## Plasmodium falciparum PF3D7_1246800 Signal recognition particle receptor subunit beta [Q8I4W4]

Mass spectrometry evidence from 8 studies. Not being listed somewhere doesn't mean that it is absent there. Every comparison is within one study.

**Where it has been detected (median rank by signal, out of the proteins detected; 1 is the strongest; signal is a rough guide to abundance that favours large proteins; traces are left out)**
• gametocytes: no. 350 of 4300 (1 study)
• cultured cells: no. 390 of 3500 (3 studies, 220 to 630)
• asexual blood stage (Plasmodium falciparum with Homo sapiens): no. 700 of 5900 (1 study)
• cultured cells (Plasmodium falciparum with Homo sapiens): no. 490 of 2500 (1 study)
• stage V gametocytes: no. 750 of 2300 (1 study)

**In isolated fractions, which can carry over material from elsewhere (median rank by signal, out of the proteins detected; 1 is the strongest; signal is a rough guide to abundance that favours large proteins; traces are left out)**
• gametocytes, 35-45% sucrose fraction: no. 410 of 1700 (1 study)
• gametocytes, 45-60% sucrose fraction: no. 470 of 1700 (1 study)

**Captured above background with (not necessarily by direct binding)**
• streptavidin pull-downs from Plasmodium falciparum 3D7 blood-stage parasites expressing 2xFKBP-PfVAP and FRB-miniTurbo | rapalog-induced miniTurbo recruitment to PfVAP vs no rapalog | 2.3-fold (n=3)